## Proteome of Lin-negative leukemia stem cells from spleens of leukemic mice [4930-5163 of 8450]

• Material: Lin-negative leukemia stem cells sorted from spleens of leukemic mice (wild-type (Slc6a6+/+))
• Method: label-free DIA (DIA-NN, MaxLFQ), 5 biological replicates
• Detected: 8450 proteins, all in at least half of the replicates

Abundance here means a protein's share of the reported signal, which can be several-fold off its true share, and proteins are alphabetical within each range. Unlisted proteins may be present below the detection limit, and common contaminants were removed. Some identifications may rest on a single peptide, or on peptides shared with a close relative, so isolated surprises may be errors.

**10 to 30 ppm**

| Symbol | Protein name |
| --- | --- |
| Aar2 | Protein AAR2 homolog |
| Abca16 | ATP-binding cassette, sub-family A (ABC1), member 16 |
| Abcd1 | ATP-binding cassette sub-family D member 1 |
| Abhd12 | Lysophosphatidylserine lipase ABHD12 |
| Abraxas1 | BRCA1-A complex subunit Abraxas 1 |
| Acot8 | Acyl-coenzyme A thioesterase 8 |
| Acox3 | Peroxisomal acyl-coenzyme A oxidase 3 |
| Actr8 | Actin-related protein 8 |
| Adgrl2 | Adhesion G protein-coupled receptor L2 |
| Adissp | Adipose-secreted signaling protein |
| Agl | 4-alpha-glucanotransferase |
| Agpat1 | 1-acyl-sn-glycerol-3-phosphate acyltransferase alpha |
| Akt1s1 | Proline-rich AKT1 substrate 1 |
| Alg11 | GDP-Man:Man(3)GlcNAc(2)-PP-Dol alpha-1,2-mannosyltransferase |
| Alkbh6 | Probable RNA/DNA demethylase ALKBH6 |
| Ankrd10 | Ankyrin repeat domain-containing protein 10 |
| Ap3s2 | AP-3 complex subunit sigma-2 |
| Ap4b1 | AP-4 complex subunit beta-1 |
| Aph1a | Gamma-secretase subunit APH-1A |
| Arfrp1 | ADP-ribosylation factor-related protein 1 |
| Arl2bp | ADP-ribosylation factor-like protein 2-binding protein |
| Arl6ip4 | ADP-ribosylation factor-like protein 6-interacting protein 4 |
| Atg12 | Ubiquitin-like protein ATG12 |
| Atg5 | Autophagy protein 5 |
| Aven | Cell death regulator Aven |
| Avl9 | Late secretory pathway protein AVL9 homolog |
| Bmpr2 | Bone morphogenetic protein receptor type-2 |
| Bpnt1 | 3'(2'),5'-bisphosphate nucleotidase 1 |
| Bscl2 | Seipin |
| Btd | Biotinidase |
| Camkk2 | Calcium/calmodulin-dependent protein kinase kinase 2 |
| Camp | Cathelicidin antimicrobial peptide |
| Cbfa2t2 | Protein CBFA2T2 |
| Ccdc174 | Coiled-coil domain-containing protein 174 |
| Ccdc71l | Coiled-coil domain-containing 71-like |
| Ccm2 | Cerebral cavernous malformations protein 2 homolog |
| Cd69 | Early activation antigen CD69 |
| Cd82 | CD82 antigen |
| Cdan1 | Codanin-1 |
| Cdc6 | Cell division control protein 6 homolog |
| Cdk8 | Cyclin-dependent kinase 8 |
| Cdkn2a | Tumor suppressor ARF |
| Cenpq | Centromere protein Q |
| Cep192 | Centrosomal protein 192 |
| Cep97 | Centrosomal protein of 97 kDa |
| Cers5 | Ceramide synthase 5 |
| Cks2 | Cyclin-dependent kinases regulatory subunit 2 |
| Clcn3 | H(+)/Cl(-) exchange transporter 3 |
| Clec2d | C-type lectin domain family 2 member D |
| Cntrl | Centriolin |
| Cog8 | Conserved oligomeric Golgi complex subunit 8 |
| Coq2 | 4-hydroxybenzoate polyprenyltransferase, mitochondrial |
| Ctnna1 | Catenin alpha-1 |
| Cyp2b10 | Cytochrome P450 2B10 |
| Dach1 | Dachshund homolog 1 |
| Ddx28 | Probable ATP-dependent RNA helicase DDX28 |
| Dennd11 | DENN domain-containing protein 11 |
| Dlgap4 | Disks large-associated protein 4 |
| Dnajc24 | DnaJ homolog subfamily C member 24 |
| Dnajc6 | Auxilin |
| Dsn1 | Kinetochore-associated protein DSN1 homolog |
| Dzip1 | Cilium assembly protein DZIP1 |
| Ebag9 | Receptor-binding cancer antigen expressed on SiSo cells |
| Edem3 | ER degradation-enhancing alpha-mannosidase-like protein 3 |
| Elovl5 | Very long chain fatty acid elongase 5 |
| Emilin1 | EMILIN-1 |
| Emilin2 | EMILIN-2 |
| Entr1 | Endosome-associated-trafficking regulator 1 |
| Ercc4 | DNA repair endonuclease XPF |
| F8a1 | 40-kDa huntingtin-associated protein |
| Fam91a1 | Protein FAM91A1 |
| Fanca | Fanconi anemia group A protein homolog |
| Fbxl20 | F-box/LRR-repeat protein 20 |
| Fbxo7 | F-box only protein 7 |
| Fhip2a | FHF complex subunit HOOK interacting protein 2A |
| Fig4 | Polyphosphoinositide phosphatase |
| Flot1 | Flotillin-1 |
| Frmd5 | FERM domain-containing protein 5 |
| Fuca2 | Plasma alpha-L-fucosidase |
| Gatb | Glutamyl-tRNA(Gln) amidotransferase subunit B, mitochondrial |
| Gcfc2 | Intron Large complex component GCFC2 |
| Ggact | Gamma-glutamylaminecyclotransferase |
| Gigyf1 | GRB10-interacting GYF protein 1 |
| Git1 | ARF GTPase-activating protein GIT1 |
| Golga3 | Golgin subfamily A member 3 |
| Golim4 | Golgi integral membrane protein 4 |
| Hax1 | HCLS1-associated protein X-1 |
| Hcfc2 | Host cell factor 2 |
| Hdac10 | Polyamine deacetylase HDAC10 |
| Heatr5a | HEAT repeat-containing protein 5A |
| Hebp1 | Heme-binding protein 1 |
| Homer1 | Homer protein homolog 1 |
| Hpcal1 | Hippocalcin-like protein 1 |
| Hs2st1 | Heparan sulfate 2-O-sulfotransferase 1 |
| Hus1 | Checkpoint protein HUS1 |
| Id1 | DNA-binding protein inhibitor ID-1 |
| Idua | Alpha-L-iduronidase |
| Ift22 | Intraflagellar transport protein 22 homolog |
| Igtp | Immunity-related GTPase family M protein 3 |
| Ikzf2 | Zinc finger protein Helios |
| Il1rap | Interleukin-1 receptor accessory protein |
| Il2rg | Cytokine receptor common subunit gamma |
| Impact | Protein IMPACT |
| Inpp1 | Inositol polyphosphate 1-phosphatase |
| Itpr1 | Inositol 1,4,5-trisphosphate-gated calcium channel ITPR1 |
| Itprip | Inositol 1,4,5-trisphosphate receptor-interacting protein |
| Jagn1 | Protein jagunal homolog 1 |
| Junb | Transcription factor JunB |
| Kat2a | Histone acetyltransferase KAT2A |
| Khdc1a/Khdc1c | KH homology domain-containing protein 1A |
| Klf13 | Krueppel-like factor 13 |
| Klhl22 | Kelch-like protein 22 |
| Knl1 | Outer kinetochore KNL1 complex subunit KNL1 |
| Lima1 | LIM domain and actin-binding protein 1 |
| Lpin1 | Phosphatidate phosphatase LPIN1 |
| Lrrc57 | Leucine-rich repeat-containing protein 57 |
| Lsm11 | U7 snRNA-associated Sm-like protein LSm11 |
| Mbip | MAP3K12-binding inhibitory protein 1 |
| Mcrs1 | Microspherule protein 1 |
| Mctp1 | Multiple C2 and transmembrane domain-containing protein 1 |
| Med26 | Mediator of RNA polymerase II transcription subunit 26 |
| Med6 | Mediator of RNA polymerase II transcription subunit 6 |
| Mfsd1 | Lysosomal dipeptide transporter MFSD1 |
| Mfsd5 | Molybdate-anion transporter |
| Mgll | Monoglyceride lipase |
| Mib1 | E3 ubiquitin-protein ligase MIB1 |
| Micu1 | Calcium uptake protein 1, mitochondrial |
| Mideas | Mitotic deacetylase-associated SANT domain protein |
| Mier3 | Mesoderm induction early response protein 3 |
| Mmab | Corrinoid adenosyltransferase MMAB |
| mt-Nd2 | NADH-ubiquinone oxidoreductase chain 2 |
| Mtmr12 | Myotubularin-related protein 12 |
| Mtres1 | Mitochondrial transcription rescue factor 1 |
| Mybl2 | Myb-related protein B |
| Myl1 | Myosin light chain 1/3, skeletal muscle isoform |
| Myo1f | Unconventional myosin-If |
| N4bp1 | NEDD4-binding protein 1 |
| N4bp2l2 | NEDD4-binding protein 2-like 2 |
| Nab1 | NGFI-A-binding protein 1 |
| Narf | Nuclear prelamin A recognition factor |
| Ndc80 | Kinetochore protein NDC80 homolog |
| Ndfip1 | NEDD4 family-interacting protein 1 |
| Necap1 | Adaptin ear-binding coat-associated protein 1 |
| Nipa1 | Magnesium transporter NIPA1 |
| Npat | Protein NPAT |
| Npc1 | NPC intracellular cholesterol transporter 1 |
| Nrde2 | Nuclear exosome regulator NRDE2 |
| Nsmce4a | Non-structural maintenance of chromosomes element 4 |
| Nup42 | Nucleoporin NUP42 |
| Pank1 | Pantothenate kinase 1 |
| Panx1 | Pannexin-1 |
| Parp14 | Protein mono-ADP-ribosyltransferase PARP14 |
| Pbxip1 | Pre-B-cell leukemia transcription factor-interacting protein 1 |
| Pcdha9 | Protocadherin alpha-9 |
| Pcmtd2 | Protein-L-isoaspartate O-methyltransferase domain-containing protein 2 |
| Pdpr | Pyruvate dehydrogenase phosphatase regulatory subunit, mitochondrial |
| Pex26 | Peroxisome assembly protein 26 |
| Pfdn4 | Prefoldin subunit 4 |
| Phldb1 | Pleckstrin homology-like domain family B member 1 |
| Pick1 | PRKCA-binding protein |
| Pigk | GPI-anchor transamidase |
| Pknox1 | Homeobox protein PKNOX1 |
| Pms2 | Mismatch repair endonuclease PMS2 |
| Pnpla7 | Patatin-like phospholipase domain-containing protein 7 |
| Prkacb | cAMP-dependent protein kinase catalytic subunit beta |
| Psmc3ip | Homologous-pairing protein 2 homolog |
| Q922M7 | Ashwin |
| Rabep1 | Rab GTPase-binding effector protein 1 |
| Rabif | Guanine nucleotide exchange factor MSS4 |
| Rad54l2 | Helicase ARIP4 |
| Rasgrp2 | RAS guanyl-releasing protein 2 |
| Rbm41 | RNA-binding protein 41 |
| Rcbtb2 | RCC1 and BTB domain-containing protein 2 |
| Rcor3 | REST corepressor 3 |
| Recql5 | ATP-dependent DNA helicase Q5 |
| Reep6 | Receptor expression-enhancing protein 6 |
| Rere | Arginine-glutamic acid dipeptide repeats protein |
| Rfx5 | DNA-binding protein Rfx5 |
| Rgl2 | Ral guanine nucleotide dissociation stimulator-like 2 |
| Rgs19 | Regulator of G-protein signaling 19 |
| Rmdn1 | Regulator of microtubule dynamics protein 1 |
| Rnf2 | E3 ubiquitin-protein ligase RING2 |
| Rnf5 | E3 ubiquitin-protein ligase RNF5 |
| RO60 | RNA-binding protein Ro60 |
| Rps6ka4 | Ribosomal protein S6 kinase alpha-4 |
| Scarb1 | Scavenger receptor class B member 1 |
| Sema4b | Semaphorin-4B |
| Senp6 | Sentrin-specific protease 6 |
| Sfr1 | Swi5-dependent recombination DNA repair protein 1 homolog |
| Shkbp1 | SH3KBP1-binding protein 1 |
| Sirt7 | NAD-dependent protein deacetylase sirtuin-7 |
| Slc25a25 | Mitochondrial adenyl nucleotide antiporter SLC25A25 |
| Slc25a32 | Solute carrier family 25 member 32 |
| Slc30a5 | Proton-coupled zinc antiporter SLC30A5 |
| Slc35c1 | GDP-fucose transporter 1 |
| Slc7a6 | Y+L amino acid transporter 2 |
| Soat2 | Sterol O-acyltransferase 2 |
| Sos1 | Son of sevenless homolog 1 |
| Spint2 | Kunitz-type protease inhibitor 2 |
| St3gal4 | CMP-N-acetylneuraminate-beta-galactosamide-alpha-2,3-sialyltransferase 4 |
| Stat2 | Signal transducer and activator of transcription 2 |
| Stxbp1 | Syntaxin-binding protein 1 |
| Tada1 | Transcriptional adapter 1 |
| Taf8 | Transcription initiation factor TFIID subunit 8 |
| Tapbpl | Tapasin-related protein |
| Tbc1d13 | TBC1 domain family member 13 |
| Tbck | TBC domain-containing protein kinase-like protein |
| Tceanc2 | Transcription elongation factor A N-terminal and central domain-containing protein 2 |
| Tcirg1 | V-type proton ATPase subunit a |
| Tefm | Transcription elongation factor, mitochondrial |
| Tex264 | Testis-expressed protein 264 homolog |
| Tfap4 | Activator protein 4 |
| Timm8b | Mitochondrial import inner membrane translocase subunit Tim8 B |
| Tmem115 | Transmembrane protein 115 |
| Tor3a | Torsin-3A |
| Trim16 | Tripartite motif-containing protein 16 |
| Trim32 | E3 ubiquitin-protein ligase TRIM32 |
| Trim65 | E3 ubiquitin-protein ligase TRIM65 |
| Trmt10a | tRNA methyltransferase 10 homolog A |
| Tsen34 | tRNA-splicing endonuclease subunit Sen34 |
| Ttc7a | Tetratricopeptide repeat protein 7A |
| Ttf1 | Transcription termination factor 1 |
| Tti2 | TELO2-interacting protein 2 |
| Ube2f | NEDD8-conjugating enzyme UBE2F |
| Unc119b | Protein unc-119 homolog B |
| Uprt | Uracil phosphoribosyltransferase homolog |
| Usp16 | Ubiquitin carboxyl-terminal hydrolase 16 |
| Wdfy2 | WD repeat and FYVE domain-containing protein 2 |
| Wdr13 | WD repeat-containing protein 13 |
| Yipf1 | Protein YIPF1 |
| Zfp65 | Zfp71-rs1 protein |
| Zfp91 | E3 ubiquitin-protein ligase ZFP91 |
| Zmym2 | Zinc finger MYM-type protein 2 |
| Znrd2 | Protein ZNRD2 |